== I79_003894 Drebrin in Cricetulus griseus [G3H170] ==

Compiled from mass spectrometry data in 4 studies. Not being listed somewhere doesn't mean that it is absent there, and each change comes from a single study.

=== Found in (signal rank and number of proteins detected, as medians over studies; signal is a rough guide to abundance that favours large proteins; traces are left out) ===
• CHO-K1 cells; rank 320 of 4400 (3 studies, 320 to 730)
• CHO-K1GS cells; rank 370 of 4700 (1 study)

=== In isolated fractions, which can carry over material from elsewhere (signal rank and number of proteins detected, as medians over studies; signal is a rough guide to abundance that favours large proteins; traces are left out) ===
• CHO cells, subcellular fractions pooled; rank 790 of 4600 (1 study)